== Small ubiquitin-related modifier 3 (SUMO3) in Homo sapiens [P55854] (entries 1 to 175 of 351) ==

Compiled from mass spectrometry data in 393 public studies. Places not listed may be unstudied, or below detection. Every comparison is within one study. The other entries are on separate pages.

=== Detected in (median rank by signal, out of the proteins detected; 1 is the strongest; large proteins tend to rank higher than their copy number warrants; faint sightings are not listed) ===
• HMy2.C1R cells — #130 of 7700 (1 study)
• brain organoids (Homo sapiens with Oropouche virus) — #110 of 5200 (1 study)
• MAST109 cells — #180 of 8700 (1 study)
• HMC3 cells — #180 of 8200 (1 study)
• KCNR cells — #200 of 8700 (1 study)
• A375R cells — #170 of 5600 (1 study)
• Mast97 cells — #240 of 8700 (1 study)
• mobilized peripheral blood CD34+ cells — #240 of 8300 (1 study)
• leukemic stem/progenitor cells — #280 of 7800 (1 study)
• T-ALL cells — #290 of 7500 (1 study)
• endometrium — #210 of 4000 (1 study)
• cholangiocytes — #350 of 7500 (1 study)
• EA.hy926 cells — #360 of 7900 (2 studies, 240 to 480)
• trophectoderm-like cells — #460 of 8600 (1 study)
• microglia — #430 of 7200 (1 study)
• monocyte-derived mature dendritic cells — #320 of 3900 (1 study)
• H1299 cells — #380 of 5700 (2 studies, 250 to 520)
• mature monocyte-derived dendritic cells — #340 of 3800 (1 study)
• SW480 cells — #470 of 6500 (3 studies, 210 to 3600)
• MIA PaCa-2 cells — #420 of 5100 (5 studies, 190 to 2600)
• myotubes — #430 of 4800 (1 study)
• Panc-1 cells — #540 of 7200 (4 studies, 270 to 4300)
• temporal lobe — #410 of 3800 (1 study)
• pheochromocytoma cells — #400 of 3600 (1 study)
• differentiated neural progenitor cells — #510 of 5900 (1 study)
• stem cell-derived islets — #460 of 4700 (1 study)
• COR-L24 cells — #620 of 8500 (1 study)
• A549 cells (Homo sapiens with Influenza B virus) — #520 of 5300 (1 study)
• occipital cortex — #440 of 3800 (1 study)
• SU-DIPGXIII cells — #370 of 2600 (1 study)
• TT cells — #660 of 8100 (1 study)
• HT-29 cells — #690 of 8300 (2 studies, 150 to 1200)
• gingival fibroblasts (Homo sapiens with Human alphaherpesvirus 1) — #560 of 5200 (1 study)
• induced neurons — #690 of 7600 (3 studies, 37 to 4100)
• thyroid — #380 of 2200 (1 study)
• monocyte-derived mature dendritic cells (Homo sapiens with Human alphaherpesvirus 2) — #520 of 3900 (1 study)
• mature monocyte-derived dendritic cells (Homo sapiens with human herpesvirus 2) — #530 of 3800 (1 study)
• LNCaP AI cells — #700 of 6700 (1 study)
• neural retina — #250 of 810 (1 study)
• neurons — #660 of 5800 (1 study)
• stratum corneum — #520 of 3500 (1 study)
• AGS cells — #640 of 5300 (3 studies, 390 to 650)
• umbilical vein endothelial cells — #550 of 3600 (4 studies, 140 to 1200)
• parietal cortex — #580 of 3700 (1 study)
• brainstem organoids — #530 of 3000 (1 study)
• Burkitt lymphoma tumor — #710 of 4900 (1 study)
• double-positive cells — #780 of 5800 (1 study)
• mature monocyte-derived dendritic cells (Homo sapiens with human herpesvirus 1) — #630 of 3800 (1 study)
• monocyte-derived mature dendritic cells (Homo sapiens with Human alphaherpesvirus 1) — #640 of 3900 (1 study)
• pancreatic neuroendocrine neoplasm — #890 of 7000 (1 study)
• frontal cortex — #700 of 4100 (3 studies, 440 to 860)
• SW1463 cells — #1000 of 8600 (1 study)
• ovary — #520 of 2300 (1 study)
• VCaP cells — #940 of 7100 (1 study)
• Capan-2 cells — #800 of 4900 (1 study)
• iPSC-derived astrocytes (Homo sapiens with JC polyomavirus) — #990 of 7600 (1 study)
• vertebra — #870 of 5700 (1 study)
• NCI-H660 cells — #1100 of 9500 (1 study)
• K562 cells — #980 of 7100 (13 studies, middle half 780 to 2600)
• ABC-1 cells — #680 of 3300 (1 study)
• dermal fibroblasts — #900 of 5800 (5 studies, 280 to 4800)
• dental pulp stem cells — #780 of 4400 (1 study)
• pancreatic cancer cell lines — #710 of 3500 (1 study)
• brain — #800 of 4300 (2 studies, 390 to 1200)
• THP-1 macrophages — #910 of 5500 (3 studies, 200 to 2900)
• IMR-90 cells — #1100 of 7500 (1 study)
• medulla oblongata — #680 of 2900 (1 study)
• SW620 cells — #1000 of 6800 (2 studies, 180 to 1900)
• monocyte-derived macrophages — #890 of 5000 (4 studies, 260 to 1500)
• coronary artery smooth muscle cells — #790 of 3800 (1 study)
• embryonic stem cells — #1000 of 6200 (2 studies, 360 to 1700)
• HPAF-II cells — #920 of 4900 (1 study)
• tumor pericytes — #1000 of 5600 (1 study)
• HEK293T cells — #1100 of 6000 (14 studies, middle half 750 to 1900)
• MV4-11 cells — #1200 of 6700 (3 studies, 190 to 1700)
• blood neutrophils — #840 of 3500 (4 studies, 460 to 1700)
• retina — #910 of 4100 (2 studies, 800 to 1000)
• neutrophils — #740 of 2700 (2 studies, 230 to 1200)
• low-grade serous ovarian carcinoma cell lines — #1100 of 5500 (1 study)
• PC-3 cells — #1200 of 6900 (3 studies, 410 to 3900)
• brain microvascular endothelial cells — #1100 of 4700 (4 studies, 300 to 1200)
• dorsolateral prefrontal cortex — #840 of 2800 (1 study)
• cancer cell lines — #1400 of 7300 (1 study)
• Jurkat cells — #1400 of 7500 (5 studies, 200 to 4300)
• SEM cells — #1500 of 8100 (1 study)
• HPNE cells — #1200 of 4900 (1 study)
• liver — #1200 of 5400 (6 studies, 770 to 4600)
• colorectal cancer organoids — #1300 of 6400 (1 study)
• skull — #1200 of 5100 (1 study)
• spleen — #950 of 3200 (1 study)
• SK-N-BE(2) cells — #1500 of 7600 (1 study)
• DLD-1 cells — #1100 of 3800 (3 studies, 98 to 1800)
• breast tumor — #1100 of 4000 (2 studies, 650 to 1600)
• AML cells — #1300 of 5200 (2 studies, 300 to 2300)
• SU.86.86 cells — #1600 of 7900 (1 study)
• melanoma — #1400 of 6100 (2 studies, 340 to 2500)
• MRC-5 cells — #1100 of 3500 (1 study)
• synovial fibroblasts — #860 of 2200 (1 study)
• Ewing sarcoma xenograft tumors (Homo sapiens with Mus musculus) — #1400 of 5600 (1 study)
• Mono-Mac-6 cells — #1500 of 6000 (1 study)
• RERF-LC-KJ cells — #1100 of 3300 (1 study)
• anterior lens capsule — #1400 of 5500 (1 study)
• pelvis — #1400 of 5400 (1 study)
• anus — #990 of 2600 (1 study)
• iPSC-derived midbrain dopaminergic neurons — #1600 of 6800 (2 studies, 14 to 3200)
• HFFF2 cells — #1600 of 6700 (1 study)
• embryoid bodies — #1400 of 4700 (1 study)
• SET-2 cells — #1600 of 5900 (1 study)
• UM-UC-3 cells — #1500 of 5200 (1 study)
• seminal vesicle — #870 of 1800 (1 study)
• lung microvascular endothelial cells — #1400 of 4600 (1 study)
• MCF-7 cells — #1300 of 4000 (13 studies, middle half 710 to 1900)
• A673 cells — #1600 of 6300 (1 study)
• MM6 cells — #1600 of 5900 (1 study)
• prefrontal cortex — #1500 of 5100 (2 studies, 520 to 2400)
• MCF7-TR cells — #740 of 1300 (1 study)
• A549 cells (Homo sapiens with Influenza A virus) — #2000 of 8600 (3 studies, 940 to 2100)
• AC16 cells — #1700 of 6500 (2 studies, 330 to 3100)
• cartilage chondrocytes — #1200 of 3100 (1 study)
• thoracic aorta — #1800 of 6800 (1 study)
• HEL92.1.7 cells — #1600 of 5800 (1 study)
• UT-7 cells — #1700 of 5900 (1 study)
• Huh7 cells (Homo sapiens with Severe acute respiratory syndrome coronavirus 2) — #1400 of 4200 (1 study)
• iPSC-derived microglia — #1800 of 6700 (2 studies, 930 to 2700)
• tumor — #1800 of 6200 (1 study)
• fibroblasts (Homo sapiens with Human betaherpesvirus 5) — #1900 of 6900 (1 study)
• bronchoalveolar lavage fluid — #1300 of 3300 (2 studies, 1000 to 1600)
• H460 cells — #1900 of 6500 (1 study)
• GP2d cells — #1900 of 6200 (1 study)
• mitral valve — #1300 of 3000 (1 study)
• HaCaT cells (Homo sapiens with Human alphaherpesvirus 1) — #1800 of 5800 (1 study)
• KYSE-270 cells — #2200 of 8300 (1 study)
• SIG-M5 cells — #1800 of 5800 (1 study)
• OCI-AML5 cells — #1900 of 5900 (1 study)
• CD34+ hematopoietic stem/progenitor cells — #2000 of 7000 (1 study)
• uterine fluid — #1200 of 2400 (1 study)
• valve interstitial cells — #2200 of 7600 (1 study)
• HEK293 cells — #2100 of 7100 (15 studies, middle half 210 to 2700)
• ML-2 cells — #1900 of 5800 (1 study)
• memory T cells — #1900 of 5500 (1 study)
• MEG-01 cells — #2100 of 7300 (2 studies, 490 to 3800)
• craniopharyngioma — #1800 of 5300 (1 study)
• RS4;11 cells — #1900 of 5800 (1 study)
• visceral adipose tissue — #1100 of 2000 (2 studies, 940 to 1300)
• breast — #2100 of 6600 (2 studies, 880 to 3300)
• ME-1 cells — #2000 of 5800 (1 study)
• SH-SY5Y cells — #2200 of 7300 (10 studies, middle half 600 to 3400)
• tumor interstitial fluid — #1200 of 2200 (1 study)
• N/TERT keratinocytes — #1800 of 4700 (1 study)
• adrenal gland — #1600 of 3600 (1 study)
• MDA-MB-231 cells — #1800 of 4600 (16 studies, middle half 650 to 2700)
• hippocampus — #1700 of 4100 (1 study)
• THP-1 cells — #2100 of 6100 (7 studies, 260 to 3400)
• T2 cells — #1900 of 4700 (1 study)
• Hs 578T cells — #2100 of 5800 (1 study)
• SD-1 cells — #2100 of 5700 (1 study)
• HFFF-TERT fibroblasts — #2300 of 6900 (2 studies, 1800 to 2900)
• dermal microvascular endothelial cells — #2300 of 6700 (2 studies, 400 to 4200)
• foreskin fibroblasts — #2000 of 4800 (1 study)
• HFFF-TERT fibroblasts (Homo sapiens with Vaccinia virus) — #2400 of 6900 (2 studies, 1800 to 3000)
• nasal mucosa — #1800 of 4000 (1 study)
• A549 cells — #2500 of 7200 (9 studies, middle half 1300 to 3500)
• HFFF-TERT fibroblasts (Homo sapiens with Human betaherpesvirus 5) — #2300 of 6200 (1 study)
• neural progenitor cells — #2400 of 6700 (2 studies, 700 to 4100)
• Expi293F cells — #1700 of 3400 (1 study)
• RPMI 8226 cells — #2000 of 4900 (1 study)
• U1 cells (Homo sapiens with Human immunodeficiency virus 1) — #2400 of 6400 (1 study)
• Kasumi-1 cells — #1900 of 4300 (2 studies, 990 to 2900)
• NALM-6 cells — #2700 of 8100 (1 study)
• MOLM-13 cells — #2300 of 5800 (1 study)
• N/TERT-1 keratinocytes — #2500 of 6900 (1 study)
• induced pluripotent stem cells — #2000 of 4000 (7 studies, 200 to 3800)
• PL-21 cells — #2400 of 5700 (1 study)
• Ramos cells — #2700 of 6800 (1 study)
• neuroblastoma cells — #2000 of 3800 (1 study)